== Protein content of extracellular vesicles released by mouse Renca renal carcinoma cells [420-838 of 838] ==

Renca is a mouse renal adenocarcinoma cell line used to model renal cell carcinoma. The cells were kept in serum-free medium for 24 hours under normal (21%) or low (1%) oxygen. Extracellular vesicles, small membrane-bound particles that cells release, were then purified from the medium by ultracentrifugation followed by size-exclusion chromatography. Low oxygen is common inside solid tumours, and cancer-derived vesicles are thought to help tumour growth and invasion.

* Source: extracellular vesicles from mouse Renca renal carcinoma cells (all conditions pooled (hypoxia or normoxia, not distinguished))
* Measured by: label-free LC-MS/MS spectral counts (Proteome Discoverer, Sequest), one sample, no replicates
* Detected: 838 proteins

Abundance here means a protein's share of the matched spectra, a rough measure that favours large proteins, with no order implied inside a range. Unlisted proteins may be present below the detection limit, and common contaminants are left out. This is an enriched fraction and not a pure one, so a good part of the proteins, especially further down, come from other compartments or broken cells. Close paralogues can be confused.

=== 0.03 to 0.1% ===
* Acp1 – Low molecular weight phosphotyrosine protein phosphatase [Q9D358]
* Ada – Adenosine deaminase [P03958]
* Aif1l – Allograft inflammatory factor 1-like [Q9EQX4]
* Ap2a2 – AP-2 complex subunit alpha-2 [P17427]
* Cbx1 – Chromobox protein homolog 1 [P83917]
* Cdc42 – Cell division control protein 42 homolog [P60766]
* Chid1 – Chitinase domain-containing protein 1 [Q922Q9]
* Clic1 – Chloride intracellular channel protein 1 [Q9Z1Q5]
* Creg1 – Protein CREG1 [O88668]
* Cryzl1 – Quinone oxidoreductase-like protein 1 [Q921W4]
* Cxadr – Coxsackievirus and adenovirus receptor homolog [P97792]
* Dld – Dihydrolipoyl dehydrogenase, mitochondrial [O08749]
* Eif2a – Eukaryotic translation initiation factor 2A [Q8BJW6]
* Eif3b – Eukaryotic translation initiation factor 3 subunit B [Q8JZQ9]
* F11r – Junctional adhesion molecule A [O88792]
* Fah – Fumarylacetoacetase [P35505]
* Fuca2 – Plasma alpha-L-fucosidase [Q99KR8]
* Gba1 – Lysosomal acid glucosylceramidase [P17439]
* Gps1 – COP9 signalosome complex subunit 1 [Q99LD4]
* Gspt1 – Eukaryotic peptide chain release factor GTP-binding subunit ERF3A [Q8R050]
* Hspa1b – Heat shock 70 kDa protein 1B [P17879]
* Inpp1 – Inositol polyphosphate 1-phosphatase [P49442]
* Ipo7 – Importin-7 [Q9EPL8]
* Itpa – Inosine triphosphate pyrophosphatase [Q9D892]
* Krt18 – Keratin, type I cytoskeletal 18 [P05784]
* Krt8 – Keratin, type II cytoskeletal 8 [P11679]
* Niban1 – Protein Niban 1 [Q3UW53]
* Oaf – Out at first protein homolog [Q8QZR4]
* Ogn – Mimecan [Q62000]
* Ola1 – Obg-like ATPase 1 [Q9CZ30]
* Otub1 – Ubiquitin thioesterase OTUB1 [Q7TQI3]
* Pcmt1 – Protein-L-isoaspartate(D-aspartate) O-methyltransferase [P23506]
* Pgm3 – Phosphoacetylglucosamine mutase [Q9CYR6]
* Pla2g7 – Platelet-activating factor acetylhydrolase [Q60963]
* Ppp5c – Serine/threonine-protein phosphatase 5 [Q60676]
* Procr – Endothelial protein C receptor [Q64695]
* Pycr3 – Pyrroline-5-carboxylate reductase 3 [Q9DCC4]
* Ranbp1 – Ran-specific GTPase-activating protein [P34022]
* S100a6 – Protein S100-A6 [P14069]
* Scly – Selenocysteine lyase [Q9JLI6]
* Sema3b – Semaphorin-3B [Q62177]
* Serpinh1 – Serpin H1 [P19324]
* Smpdl3b – Acid sphingomyelinase-like phosphodiesterase 3b [P58242]
* Spr – Sepiapterin reductase [Q64105]
* Sub1 – Activated RNA polymerase II transcriptional coactivator p15 [P11031]
* Txndc5 – Thioredoxin domain-containing protein 5 [Q91W90]
* Ube2z – Ubiquitin-conjugating enzyme E2 Z [Q3UE37]

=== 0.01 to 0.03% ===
* Abhd14b – Putative protein-lysine deacylase ABHD14B [Q8VCR7]
* Acot1 – Acyl-coenzyme A thioesterase 1 [O55137]
* Actl6a – Actin-like protein 6A [Q9Z2N8]
* Actr2 – Actin-related protein 2 [P61161]
* Actr3 – Actin-related protein 3 [Q99JY9]
* Acy1 – Aminoacylase-1 [Q99JW2]
* Adi1 – Acireductone dioxygenase [Q99JT9]
* Adk – Adenosine kinase [P55264]
* Aga – N(4)-(beta-N-acetylglucosaminyl)-L-asparaginase [Q64191]
* Agt – Angiotensinogen [P11859]
* Aifm1 – Apoptosis-inducing factor 1, mitochondrial [Q9Z0X1]
* Aimp1 – Aminoacyl tRNA synthase complex-interacting multifunctional protein 1 [P31230]
* Akr1a1 – Aldo-keto reductase family 1 member A1 [Q9JII6]
* Akr1b8 – Aldose reductase-related protein 2 [P45377]
* Akr1c13 – Aldo-keto reductase family 1 member C13 [Q8VC28]
* Alpl – Alkaline phosphatase, tissue-nonspecific isozyme [P09242]
* Anp32a – Acidic leucine-rich nuclear phosphoprotein 32 family member A [O35381]
* Anxa1 – Annexin A1 [P10107]
* Ap2b1 – AP-2 complex subunit beta [Q9DBG3]
* Apip – Methylthioribulose-1-phosphate dehydratase [Q9WVQ5]
* Arpc1b – Actin-related protein 2/3 complex subunit 1B [Q9WV32]
* Arpc3 – Actin-related protein 2/3 complex subunit 3 [Q9JM76]
* Arpc4 – Actin-related protein 2/3 complex subunit 4 [P59999]
* Atp5f1b – ATP synthase F(1) complex catalytic subunit beta, mitochondrial [P56480]
* Atp6v1b2 – V-type proton ATPase subunit B, brain isoform [P62814]
* B4galt1 – Beta-1,4-galactosyltransferase 1 [P15535]
* B4gat1 – Beta-1,4-glucuronyltransferase 1 [Q8BWP8]
* Blmh – Bleomycin hydrolase [Q8R016]
* Blvra – Biliverdin reductase A [Q9CY64]
* Capn2 – Calpain-2 catalytic subunit [O08529]
* Cat – Catalase [P24270]
* Cbx3 – Chromobox protein homolog 3 [P23198]
* Cbx5 – Chromobox protein homolog 5 [Q61686]
* Ccdc80 – Coiled-coil domain-containing protein 80 [Q8R2G6]
* Ccn4 – CCN family member 4 [O54775]
* Cct3 – T-complex protein 1 subunit gamma [P80318]
* Cct5 – T-complex protein 1 subunit epsilon [P80316]
* Cdh1 – Cadherin-1 [P09803]
* Cfh – Complement factor H [P06909]
* Cfl2 – Cofilin-2 [P45591]
* Clip1 – CAP-Gly domain-containing linker protein 1 [Q922J3]
* Cmpk1 – UMP-CMP kinase [Q9DBP5]
* Col16a1 – Collagen alpha-1(XVI) chain [Q8BLX7]
* Col1a1 – Collagen alpha-1(I) chain [P11087]
* Col3a1 – Collagen alpha-1(III) chain [P08121]
* Comt – Catechol O-methyltransferase [O88587]
* Copb2 – Coatomer subunit beta' [O55029]
* Cope – Coatomer subunit epsilon [O89079]
* Cops3 – COP9 signalosome complex subunit 3 [O88543]
* Cops4 – COP9 signalosome complex subunit 4 [O88544]
* Cops5 – COP9 signalosome complex subunit 5 [O35864]
* Cotl1 – Coactosin-like protein [Q9CQI6]
* Cpd – Carboxypeptidase D [O89001]
* Cpox – Oxygen-dependent coproporphyrinogen-III oxidase, mitochondrial [P36552]
* Cpped1 – Serine/threonine-protein phosphatase CPPED1 [Q8BFS6]
* Cstb – Cystatin-B [Q62426]
* Ctbs – Di-N-acetylchitobiase [Q8R242]
* Ctnna1 – Catenin alpha-1 [P26231]
* Cul3 – Cullin-3 [Q9JLV5]
* Dars1 – Aspartate--tRNA ligase, cytoplasmic [Q922B2]
* Dctn2 – Dynactin subunit 2 [Q99KJ8]
* Dnpep – Aspartyl aminopeptidase [Q9Z2W0]
* Dpp7 – Dipeptidyl peptidase 2 [Q9ET22]
* Dstn – Destrin [Q9R0P5]
* Dtd1 – D-aminoacyl-tRNA deacylase 1 [Q9DD18]
* Eif2s2 – Eukaryotic translation initiation factor 2 subunit 2 [Q99L45]
* Eif3h – Eukaryotic translation initiation factor 3 subunit H [Q91WK2]
* Eif3i – Eukaryotic translation initiation factor 3 subunit I [Q9QZD9]
* Eif3j2 – Eukaryotic translation initiation factor 3 subunit J-B [Q66JS6]
* Eif4a1 – Eukaryotic initiation factor 4A-I [P60843]
* Eif4b – Eukaryotic translation initiation factor 4B [Q8BGD9]
* Eif4e – Eukaryotic translation initiation factor 4E [P63073]
* Eif4g1 – Eukaryotic translation initiation factor 4 gamma 1 [Q6NZJ6]
* Eif5 – Eukaryotic translation initiation factor 5 [P59325]
* Eloc – Elongin-C [P83940]
* Enoph1 – Enolase-phosphatase E1 [Q8BGB7]
* Enpp5 – Ectonucleotide pyrophosphatase/phosphodiesterase family member 5 [Q9EQG7]
* Epha2 – Ephrin type-A receptor 2 [Q03145]
* Ephb4 – Ephrin type-B receptor 4 [P54761]
* Erp44 – Endoplasmic reticulum resident protein 44 [Q9D1Q6]
* Esam – Endothelial cell-selective adhesion molecule [Q925F2]
* Extl1 – Exostosin-like 1 [Q9JKV7]
* Fbxo22 – F-box only protein 22 [Q78JE5]
* Fermt2 – Fermitin family homolog 2 [Q8CIB5]
* Fnta – Protein farnesyltransferase/geranylgeranyltransferase type-1 subunit alpha [Q61239]
* Fuca1 – Tissue alpha-L-fucosidase [Q99LJ1]
* Fuom – Fucose mutarotase [Q8R2K1]
* Gaa – Lysosomal alpha-glucosidase [P70699]
* Galc – Galactocerebrosidase [P54818]
* Galm – Galactose mutarotase [Q8K157]
* Gbe1 – 1,4-alpha-glucan-branching enzyme [Q9D6Y9]
* Gbp3 – Guanylate-binding protein 3 [Q61107]
* Gch1 – GTP cyclohydrolase 1 [Q05915]
* Gga1 – ADP-ribosylation factor-binding protein GGA1 [Q8R0H9]
* Ggct – Gamma-glutamylcyclotransferase [Q9D7X8]
* Glb1 – Beta-galactosidase [P23780]
* Glg1 – Golgi apparatus protein 1 [Q61543]
* Glrx3 – Glutaredoxin-3 [Q9CQM9]
* Gmfb – Glia maturation factor beta [Q9CQI3]
* Gnpda1 – Glucosamine-6-phosphate deaminase 1 [O88958]
* Gnptg – N-acetylglucosamine-1-phosphotransferase subunit gamma [Q6S5C2]
* Golm1 – Golgi membrane protein 1 [Q91XA2]
* Gpd1 – Glycerol-3-phosphate dehydrogenase [NAD(+)], cytoplasmic [P13707]
* Gpd1l – Glycerol-3-phosphate dehydrogenase 1-like protein [Q3ULJ0]
* Grhpr – Glyoxylate reductase/hydroxypyruvate reductase [Q91Z53]
* Gsta3 – Glutathione S-transferase A3 [P30115]
* Gsta4 – Glutathione S-transferase A4 [P24472]
* Hadh – Hydroxyacyl-coenzyme A dehydrogenase, mitochondrial [Q61425]
* Hddc2 – 5'-deoxynucleotidase HDDC2 [Q3SXD3]
* Hdhd2 – Haloacid dehalogenase-like hydrolase domain-containing protein 2 [Q3UGR5]
* Hgfac – Hepatocyte growth factor activator serine protease [Q9R098]
* Hibch – 3-hydroxyisobutyryl-CoA hydrolase, mitochondrial [Q8QZS1]
* Hmbs – Porphobilinogen deaminase [P22907]
* Hmox1 – Heme oxygenase 1 [P14901]
* Hnrnpa1 – Heterogeneous nuclear ribonucleoprotein A1 [P49312]
* Hnrnpa2b1 – Heterogeneous nuclear ribonucleoproteins A2/B1 [O88569]
* Hnrnpa3 – Heterogeneous nuclear ribonucleoprotein A3 [Q8BG05]
* Hnrnpc – Heterogeneous nuclear ribonucleoproteins C1/C2 [Q9Z204]
* Hs6st1 – Heparan-sulfate 6-O-sulfotransferase 1 [Q9QYK5]
* Hspa2 – Heat shock-related 70 kDa protein 2 [P17156]
* Hspa4l – Heat shock 70 kDa protein 4L [P48722]
* Hspb1 – Heat shock protein beta-1 [P14602]
* Hspe1 – 10 kDa heat shock protein, mitochondrial [Q64433]
* Hyal1 – Hyaluronidase-1 [Q91ZJ9]
* Iah1 – Isoamyl acetate-hydrolyzing esterase 1 homolog [Q9DB29]
* Ide – Insulin-degrading enzyme [Q9JHR7]
* Ifi35 – Interferon-induced 35 kDa protein homolog [Q9D8C4]
* Ilf2 – Interleukin enhancer-binding factor 2 [Q9CXY6]
* Ilf3 – Interleukin enhancer-binding factor 3 [Q9Z1X4]
* Impa2 – Inositol monophosphatase 2 [Q91UZ5]
* Isg15 – Ubiquitin-like protein ISG15 [Q64339]
* Isoc1 – Isochorismatase domain-containing protein 1 [Q91V64]
* Khsrp – Far upstream element-binding protein 2 [Q3U0V1]
* Kif5b – Kinesin-1 heavy chain [Q61768]
* Kpna2 – Importin subunit alpha-1 [P52293]
* Kpna3 – Importin subunit alpha-4 [O35344]
* Lamb2 – Laminin subunit beta-2 [Q61292]
* Lap3 – Cytosol aminopeptidase [Q9CPY7]
* Ldlr – Low-density lipoprotein receptor [P35951]
* Lfng – Beta-1,3-N-acetylglucosaminyltransferase lunatic fringe [O09010]
* Lgals9 – Galectin-9 [O08573]
* Lman2 – Vesicular integral-membrane protein VIP36 [Q9DBH5]
* Lmnb1 – Lamin-B1 [P14733]
* Ltbp3 – Latent-transforming growth factor beta-binding protein 3 [Q61810]
* Lypla1 – Acyl-protein thioesterase 1 [P97823]
* Map4 – Microtubule-associated protein 4 [P27546]
* Mapre1 – Microtubule-associated protein RP/EB family member 1 [Q61166]
* Masp1 – Mannan-binding lectin serine protease 1 [P98064]
* Mcm6 – DNA replication licensing factor MCM6 [P97311]
* Metrnl – Meteorin-like protein [Q8VE43]
* Mfge8 – Lactadherin [P21956]
* Mgat2 – Alpha-1,6-mannosyl-glycoprotein 2-beta-N-acetylglucosaminyltransferase [Q921V5]
* Mif – Macrophage migration inhibitory factor [P34884]
* Mob1b – MOB kinase activator 1B [Q8BPB0]
* Mospd2 – Motile sperm domain-containing protein 2 [Q9CWP6]
* Mpi – Mannose-6-phosphate isomerase [Q924M7]
* Mthfd1 – C-1-tetrahydrofolate synthase, cytoplasmic [Q922D8]
* Mtpn – Myotrophin [P62774]
* Myl12b – Myosin regulatory light chain 12B [Q3THE2]
* Naa25 – N-alpha-acetyltransferase 25, NatB auxiliary subunit [Q8BWZ3]
* Naga – Alpha-N-acetylgalactosaminidase [Q9QWR8]
* Nap1l4 – Nucleosome assembly protein 1-like 4 [Q78ZA7]
* Napsa – Napsin-A [O09043]
* Nasp – Nuclear autoantigenic sperm protein [Q99MD9]
* Naxe – NAD(P)H-hydrate epimerase [Q8K4Z3]
* Neu1 – Sialidase-1 [O35657]
* Nhlrc2 – NHL repeat-containing protein 2 [Q8BZW8]
* Nhlrc3 – NHL repeat-containing protein 3 [Q8CCH2]
* Nit2 – Omega-amidase NIT2 [Q9JHW2]
* Nmi – N-myc-interactor [O35309]
* Nqo2 – Ribosyldihydronicotinamide dehydrogenase [quinone] [Q9JI75]
* Nudcd1 – NudC domain-containing protein 1 [Q6PIP5]
* Nudt14 – Uridine diphosphate glucose pyrophosphatase NUDT14 [Q9D142]
* Nudt3 – Diphosphoinositol polyphosphate phosphohydrolase 1 [Q9JI46]
* Olfml3 – Olfactomedin-like protein 3 [Q8BK62]
* Os9 – Protein OS-9 [Q8K2C7]
* Pafah1b2 – Platelet-activating factor acetylhydrolase IB subunit alpha2 [Q61206]
* Parva – Alpha-parvin [Q9EPC1]
* Pcbp1 – Poly(rC)-binding protein 1 [P60335]
* Pdlim5 – PDZ and LIM domain protein 5 [Q8CI51]
* Pfdn2 – Prefoldin subunit 2 [O70591]
* Pfdn5 – Prefoldin subunit 5 [Q9WU28]
* Pgls – 6-phosphogluconolactonase [Q9CQ60]
* Pitpna – Phosphatidylinositol transfer protein alpha isoform [P53810]
* Pklr – Pyruvate kinase PKLR [P53657]
* Plaa – Phospholipase A-2-activating protein [P27612]
* Pmm2 – Phosphomannomutase 2 [Q9Z2M7]
* Ppp2cb – Serine/threonine-protein phosphatase 2A catalytic subunit beta isoform [P62715]
* Ppp4c – Serine/threonine-protein phosphatase 4 catalytic subunit [P97470]
* Ppt1 – Palmitoyl-protein thioesterase 1 [O88531]
* Prcp – Lysosomal Pro-X carboxypeptidase [Q7TMR0]
* Prdx3 – Thioredoxin-dependent peroxide reductase, mitochondrial [P20108]
* Prdx5 – Peroxiredoxin-5, mitochondrial [P99029]
* Prkaca – cAMP-dependent protein kinase catalytic subunit alpha [P05132]
* Prkar2a – cAMP-dependent protein kinase type II-alpha regulatory subunit [P12367]
* Psma6 – Proteasome subunit alpha type-6 [Q9QUM9]
* Psmb6 – Proteasome subunit beta type-6 [Q60692]
* Psmc3 – 26S proteasome regulatory subunit 6A [O88685]
* Psmd13 – 26S proteasome non-ATPase regulatory subunit 13 [Q9WVJ2]
* Psmd2 – 26S proteasome non-ATPase regulatory subunit 2 [Q8VDM4]
* Psmd3 – 26S proteasome non-ATPase regulatory subunit 3 [P14685]
* Psmd4 – 26S proteasome non-ATPase regulatory subunit 4 [O35226]
* Psme3 – Proteasome activator complex subunit 3 [P61290]
* Psmg1 – Proteasome assembly chaperone 1 [Q9JK23]
* Pter – N-acetyltaurine hydrolase [Q60866]
* Ptgr1 – Prostaglandin reductase 1 [Q91YR9]
* Ptgr2 – Prostaglandin reductase 2 [Q8VDQ1]
* Puf60 – Poly(U)-binding-splicing factor PUF60 [Q3UEB3]
* Pura – Transcriptional activator protein Pur-alpha [P42669]
* Qdpr – Dihydropteridine reductase [Q8BVI4]
* Rab11b – Ras-related protein Rab-11B [P46638]
* Rab1a – Ras-related protein Rab-1A [P62821]
* Ranbp3 – Ran-binding protein 3 [Q9CT10]
* Rhoa – Transforming protein RhoA [Q9QUI0]
* Rnase4 – Ribonuclease 4 [Q9JJH1]
* Rpe – Ribulose-phosphate 3-epimerase [Q8VEE0]
* Rpl22 – Large ribosomal subunit protein eL22 [P67984]
* Rpl30 – Large ribosomal subunit protein eL30 [P62889]
* Rplp2 – Large ribosomal subunit protein P2 [P99027]
* Rps12 – Small ribosomal subunit protein eS12 [P63323]
* Rps20 – Small ribosomal subunit protein uS10 [P60867]
* Rsu1 – Ras suppressor protein 1 [Q01730]
* S100a11 – Protein S100-A11 [P50543]
* S100a4 – Protein S100-A4 [P07091]
* Sacs – Sacsin [Q9JLC8]
* Scrn3 – Secernin-3 [Q3TMH2]
* Sec23a – Protein transport protein Sec23A [Q01405]
* Sema4b – Semaphorin-4B [Q62179]
* Sema6b – Semaphorin-6B [O54951]
* Sema7a – Semaphorin-7A [Q9QUR8]
* Sephs1 – Selenide, water dikinase 1 [Q8BH69]
* Septin11 – Septin-11 [Q8C1B7]
* Septin2 – Septin-2 [P42208]
* Septin7 – Septin-7 [O55131]
* Serbp1 – SERPINE1 mRNA-binding protein 1 [Q9CY58]
* Sfpq – Splicing factor, proline- and glutamine-rich [Q8VIJ6]
* Sh3bgrl – Adapter Sh3bgrl [Q9JJU8]
* Sil1 – Nucleotide exchange factor SIL1 [Q9EPK6]
* Sirpa – Tyrosine-protein phosphatase non-receptor type substrate 1 [P97797]
* Skp1 – S-phase kinase-associated protein 1 [Q9WTX5]
* Slc3a2 – Amino acid transporter heavy chain SLC3A2 [P10852]
* Snd1 – Staphylococcal nuclease domain-containing protein 1 [Q78PY7]
* Snrpd1 – Small nuclear ribonucleoprotein Sm D1 [P62315]
* Snrpd2 – Small nuclear ribonucleoprotein Sm D2 [P62317]
* Snrpd3 – Small nuclear ribonucleoprotein Sm D3 [P62320]
* Snrpn – Small nuclear ribonucleoprotein-associated protein N [P63163]
* Snx5 – Sorting nexin-5 [Q9D8U8]
* Srrt – Serrate RNA effector molecule homolog [Q99MR6]
* St6gal1 – Beta-galactoside alpha-2,6-sialyltransferase 1 [Q64685]
* Strap – Serine-threonine kinase receptor-associated protein [Q9Z1Z2]
* Supt6h – Transcription elongation factor SPT6 [Q62383]
* Tbca – Tubulin-specific chaperone A [P48428]
* Tgfb1 – Transforming growth factor beta-1 proprotein [P04202]
* Tnfsf9 – Tumor necrosis factor ligand superfamily member 9 [P41274]
* Tpp1 – Tripeptidyl-peptidase 1 [O89023]
* Tpr – Nucleoprotein TPR [F6ZDS4]
* Trnt1 – CCA tRNA nucleotidyltransferase 1, mitochondrial [Q8K1J6]
* Tsn – Translin [Q62348]
* Tsnax – Translin-associated protein X [Q9QZE7]
* Ttll12 – Tubulin--tyrosine ligase-like protein 12 [Q3UDE2]
* Tuba4a – Tubulin alpha-4A chain [P68368]
* Tubb4b – Tubulin beta-4B chain [P68372]
* Twf1 – Twinfilin-1 [Q91YR1]
* Txn – Thioredoxin [P10639]
* Uap1 – UDP-N-acetylhexosamine pyrophosphorylase [Q91YN5]
* Uxs1 – UDP-glucuronic acid decarboxylase 1 [Q91XL3]
* Vbp1 – Prefoldin subunit 3 [P61759]
* Vps26a – Vacuolar protein sorting-associated protein 26A [P40336]
* Vps35 – Vacuolar protein sorting-associated protein 35 [Q9EQH3]
* Xrn2 – 5'-3' exoribonuclease 2 [Q9DBR1]
* Ybx1 – Y-box-binding protein 1 [P62960]
* Zpr1 – Zinc finger protein ZPR1 [Q62384]

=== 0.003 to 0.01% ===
* Acyp1 – Acylphosphatase-1 [P56376]
* Ado – 2-aminoethanethiol dioxygenase [Q6PDY2]
* Adpgk – ADP-dependent glucokinase [Q8VDL4]
* Arcn1 – Coatomer subunit delta [Q5XJY5]
* Atp6v1c1 – V-type proton ATPase subunit C 1 [Q9Z1G3]
* B4galt5 – Beta-1,4-galactosyltransferase 5 [Q9JMK0]
* Bzw1 – eIF5-mimic protein 2 [Q9CQC6]
* Ca13 – Carbonic anhydrase 13 [Q9D6N1]
* Cab39 – Calcium-binding protein 39 [Q06138]
* Capn1 – Calpain-1 catalytic subunit [O35350]
* Casp3 – Caspase-3 [P70677]
* Cct2 – T-complex protein 1 subunit beta [P80314]
* Cct4 – T-complex protein 1 subunit delta [P80315]
* Cct6a – T-complex protein 1 subunit zeta [P80317]
* Cd2ap – CD2-associated protein [Q9JLQ0]
* Comp – Cartilage oligomeric matrix protein [Q9R0G6]
* Copg1 – Coatomer subunit gamma-1 [Q9QZE5]
* Cops2 – COP9 signalosome complex subunit 2 [P61202]
* Cryz – Quinone oxidoreductase [P47199]
* Cyb5r2 – NADH-cytochrome b5 reductase 2 [Q3KNK3]
* Dbi – Acyl-CoA-binding protein [P31786]
* Ddah1 – N(G),N(G)-dimethylarginine dimethylaminohydrolase 1 [Q9CWS0]
* Dhx9 – ATP-dependent RNA helicase A [O70133]
* Dnph1 – 5-hydroxymethyl-dUMP N-hydrolase [Q80VJ3]
* Dtd2 – D-aminoacyl-tRNA deacylase 2 [Q8BHA3]
* Echs1 – Enoyl-CoA hydratase, mitochondrial [Q8BH95]
* Eif1a – Eukaryotic translation initiation factor 1A [Q60872]
* Eif3a – Eukaryotic translation initiation factor 3 subunit A [P23116]
* Eif3c – Eukaryotic translation initiation factor 3 subunit C [Q8R1B4]
* Eif3m – Eukaryotic translation initiation factor 3 subunit M [Q99JX4]
* Erh – Enhancer of rudimentary homolog [P84089]
* Fam20c – Extracellular serine/threonine protein kinase FAM20C [Q5MJS3]
* Fth1 – Ferritin heavy chain [P09528]
* Ftl1 – Ferritin light chain 1 [P29391]
* Gcnt1 – Beta-1,3-galactosyl-O-glycosyl-glycoprotein beta-1,6-N-acetylglucosaminyltransferase [Q09324]
* Gsdmd – Gasdermin-D [Q9D8T2]
* H1-2 – Histone H1.2 [P15864]
* Hmox2 – Heme oxygenase 2 [O70252]
* Hnrnpl – Heterogeneous nuclear ribonucleoprotein L [Q8R081]
* Iars1 – Isoleucine--tRNA ligase, cytoplasmic [Q8BU30]
* Inmt – Indolethylamine N-methyltransferase [P40936]
* Islr – Immunoglobulin superfamily containing leucine-rich repeat protein [Q6GU68]
* Itga1 – Integrin alpha-1 [Q3V3R4]
* Jup – Junction plakoglobin [Q02257]
* Klhdc4 – Kelch domain-containing protein 4 [Q921I2]
* Lactb2 – Endoribonuclease LACTB2 [Q99KR3]
* Lamp2 – Lysosome-associated membrane glycoprotein 2 [P17047]
* Mad2l1 – Mitotic spindle assembly checkpoint protein MAD2A [Q9Z1B5]
* Magoh – Protein mago nashi homolog [P61327]
* Man2b2 – Epididymis-specific alpha-mannosidase [O54782]
* Mat2a – S-adenosylmethionine synthase isoform type-2 [Q3THS6]
* Mri1 – Methylthioribose-1-phosphate isomerase [Q9CQT1]
* Mtap – S-methyl-5'-thioadenosine phosphorylase [Q9CQ65]
* Nif3l1 – NIF3-like protein 1 [Q9EQ80]
* Nmt1 – Glycylpeptide N-tetradecanoyltransferase 1 [O70310]
* Numa1 – Nuclear mitotic apparatus protein 1 [E9Q7G0]
* Pdxk – Pyridoxal kinase [Q8K183]
* Ppm1b – Protein phosphatase 1B [P36993]
* Ppme1 – Protein phosphatase methylesterase 1 [Q8BVQ5]
* Pros1 – Vitamin K-dependent protein S [Q08761]
* Psma4 – Proteasome subunit alpha type-4 [Q9R1P0]
* Psmd1 – 26S proteasome non-ATPase regulatory subunit 1 [Q3TXS7]
* Psmd6 – 26S proteasome non-ATPase regulatory subunit 6 [Q99JI4]
* Psmd8 – 26S proteasome non-ATPase regulatory subunit 8 [Q9CX56]
* Pspc1 – Paraspeckle component 1 [Q8R326]
* Ptma – Prothymosin alpha [P26350]
* Ptpa – Serine/threonine-protein phosphatase 2A activator [P58389]
* Pwp1 – Periodic tryptophan protein 1 homolog [Q99LL5]
* Rab5c – Ras-related protein Rab-5C [P35278]
* Rab7a – Ras-related protein Rab-7a [P51150]
* Rad23b – UV excision repair protein RAD23 homolog B [P54728]
* Rbbp4 – Histone-binding protein RBBP4 [Q60972]
* Rbbp9 – Serine hydrolase RBBP9 [O88851]
* Rpl11 – Large ribosomal subunit protein uL5 [Q9CXW4]
* Rprd1b – Regulation of nuclear pre-mRNA domain-containing protein 1B [Q9CSU0]
* Rps16 – Small ribosomal subunit protein uS9 [P14131]
* Rps3a – Small ribosomal subunit protein eS1 [P97351]
* RTRAF – RNA transcription, translation and transport factor protein [Q9CQE8]
* Serping1 – Plasma protease C1 inhibitor [P97290]
* Sgta – Small glutamine-rich tetratricopeptide repeat-containing protein alpha [Q8BJU0]
* Sh3bgrl3 – SH3 domain-binding glutamic acid-rich-like protein 3 [Q91VW3]
* Smarcc2 – SWI/SNF complex subunit SMARCC2 [Q6PDG5]
* Smyd5 – Protein-lysine N-trimethyltransferase SMYD5 [Q3TYX3]
* Sod2 – Superoxide dismutase [Mn], mitochondrial [P09671]
* Srsf2 – Serine/arginine-rich splicing factor 2 [Q62093]
* Srsf7 – Serine/arginine-rich splicing factor 7 [Q8BL97]
* Ssb – Lupus La protein homolog [P32067]
* Supt16h – FACT complex subunit SPT16 [Q920B9]
* Tgfb2 – Transforming growth factor beta-2 proprotein [P27090]
* Thumpd1 – THUMP domain-containing protein 1 [Q99J36]
* Tnpo1 – Transportin-1 [Q8BFY9]
* Trappc3 – Trafficking protein particle complex subunit 3 [O55013]
* Txndc17 – Thioredoxin domain-containing protein 17 [Q9CQM5]
* Uba2 – SUMO-activating enzyme subunit 2 [Q9Z1F9]
* Uggt1 – UDP-glucose:glycoprotein glucosyltransferase 1 [Q6P5E4]
* Vapa – Vesicle-associated membrane protein-associated protein A [Q9WV55]
* Vldlr – Very low-density lipoprotein receptor [P98156]
* Vwa5a – von Willebrand factor A domain-containing protein 5A [Q99KC8]
* Wdr12 – Ribosome biogenesis protein WDR12 [Q9JJA4]
* Zbtb8os – Protein archease [Q505B7]